## yclM (Aspartokinase 3) in Bacillus subtilis

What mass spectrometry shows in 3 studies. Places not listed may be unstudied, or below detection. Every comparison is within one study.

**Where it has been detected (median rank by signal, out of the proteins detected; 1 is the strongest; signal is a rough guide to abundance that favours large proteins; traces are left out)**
pellicle biofilm	#500 of 2500 (1 study)
cultured cells	#670 of 1600 (2 studies, 280 to 1100)

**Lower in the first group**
20 h vs 8 h of biofilm growth, in pellicle biofilm of Bacillus subtilis NCIB 3610: 2.6-fold (n=3)
32 h vs 8 h of biofilm growth, in pellicle biofilm of Bacillus subtilis NCIB 3610: 3.6-fold (n=3)